HINT2 (Histidine triad nucleotide binding protein 2) in Macaca fascicularis

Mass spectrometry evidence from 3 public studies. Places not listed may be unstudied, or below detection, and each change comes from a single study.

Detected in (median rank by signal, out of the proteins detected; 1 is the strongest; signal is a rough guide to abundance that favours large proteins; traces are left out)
sperm | no. 910 of 1500 (1 study)
cerebral cortex | no. 1700 of 5300 (1 study)
spinal cord | no. 1700 of 5200 (1 study)

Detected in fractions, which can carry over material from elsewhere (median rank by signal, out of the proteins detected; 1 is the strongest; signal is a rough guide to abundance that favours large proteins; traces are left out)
cerebral cortex, synaptosomes | no. 370 of 7900 (1 study)